LCP1, Lymphocyte cytosolic protein 1 in Bos taurus

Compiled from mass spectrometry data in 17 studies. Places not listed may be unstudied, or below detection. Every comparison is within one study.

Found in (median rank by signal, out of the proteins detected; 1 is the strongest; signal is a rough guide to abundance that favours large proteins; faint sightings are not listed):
peripheral blood lymphocytes: #10 of 1900 (1 study)
testis: #220 of 4400 (1 study)
milk: #91 of 410 (1 study)
arcuate nucleus: #300 of 4300 (1 study)
anterior pituitary: #420 of 3800 (1 study)
foodcrust: #120 of 230 (1 study)
rumen epithelium: #450 of 3000 (1 study)
milk (Bos mutus with Bos taurus): #170 of 410 (1 study)
submandibular gland: #490 of 3100 (1 study)
kidney: #820 of 5200 (1 study)
MDBK cells: #920 of 3100 (1 study)
MDBK cells (Bos taurus with Caprine alphaherpesvirus 1): #970 of 3100 (1 study)
granulosa cells: #1200 of 4100 (1 study)
vitreous humor: #670 of 1200 (1 study)
sperm: #1000 of 1700 (1 study)
corpus luteum: #1100 of 1700 (1 study)

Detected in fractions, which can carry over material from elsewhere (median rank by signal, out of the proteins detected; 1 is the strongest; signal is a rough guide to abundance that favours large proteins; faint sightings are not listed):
BL20 cells, extracellular vesicles (Bos taurus with Theileria annulata): #7 of 810 (1 study)
seminal plasma, extracellular vesicles: #220 of 1800 (1 study)
uterine fluid, extracellular vesicles: #590 of 2100 (1 study)

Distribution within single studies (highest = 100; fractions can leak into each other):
ovarian medulla decellularized extracellular matrix 100, oviduct decellularized extracellular matrix 89, ovarian cortex decellularized extracellular matrix 43, endometrium decellularized extracellular matrix 34

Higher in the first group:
corpus luteum of German Fleckvieh dairy cows; estrous cycle day 8-12 vs day 5-7: 2.7x (n=8)
corpus luteum of German Fleckvieh dairy cows; estrous cycle day >18 vs day 13-17 (regression): 16x (n=8)

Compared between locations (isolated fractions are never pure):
Bos taurus decellularized extracellular matrix; endometrium vs oviduct: 2.2x lower (n=10)
Bos taurus decellularized extracellular matrix; ovarian cortex vs ovarian medulla: 2x lower (n=10)